**Rattus norvegicus CWF19-like protein 2 (Cwf19l2)**

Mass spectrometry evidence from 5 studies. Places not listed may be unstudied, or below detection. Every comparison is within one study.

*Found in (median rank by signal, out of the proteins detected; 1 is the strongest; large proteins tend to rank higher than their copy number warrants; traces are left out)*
- bone marrow mesenchymal stromal cells: rank 2300 of 7300 (1 study)
- INS-1 cells: rank 2700 of 4600 (1 study)
- NR8383 cells: rank 3100 of 6000 (1 study)
- heart primordium: rank 3800 of 7200 (1 study)
- primitive heart tube: rank 4200 of 7100 (1 study)
- INS-1E cells: rank 5700 of 10000 (1 study)

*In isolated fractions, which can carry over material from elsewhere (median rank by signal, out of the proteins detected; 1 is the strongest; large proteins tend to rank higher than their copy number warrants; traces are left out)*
- INS-1E cells, nucleus: rank 2800 of 9300 (1 study)

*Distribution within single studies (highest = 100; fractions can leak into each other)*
- fractions of INS-1E cells: nucleus 100, membranes 57, whole 28, cytoplasm 5

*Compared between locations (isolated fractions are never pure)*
- membrane fraction vs total lysate [Rattus norvegicus INS-1E cells]: 1.7x higher (n=3)
- nucleus vs total lysate [Rattus norvegicus INS-1E cells]: 3.4x higher (n=3)